## secD (Multifunctional fusion protein) in Akkermansia muciniphila

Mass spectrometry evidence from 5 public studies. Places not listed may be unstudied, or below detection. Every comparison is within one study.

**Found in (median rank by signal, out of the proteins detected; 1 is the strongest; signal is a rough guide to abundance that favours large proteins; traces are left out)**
- cultured cells	no. 250 of 1400 (4 studies, 210 to 300)
- feces (Mus musculus with Bacteroides caecimuris with Akkermansia muciniphila)	no. 2000 of 3900 (1 study)

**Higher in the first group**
- added Akkermansia muciniphila vs Bacteroides caecimuris alone, in control mice, in feces of gnotobiotic mice colonized with Bacteroides caecimuris: quantified only in wild type, +Akkermansia (n=6)
- added Akkermansia muciniphila vs Bacteroides caecimuris alone, in Hsp60-deleted mice, in feces of gnotobiotic mice colonized with Bacteroides caecimuris: quantified only in Hsp60 deletion, +Akkermansia (n=6)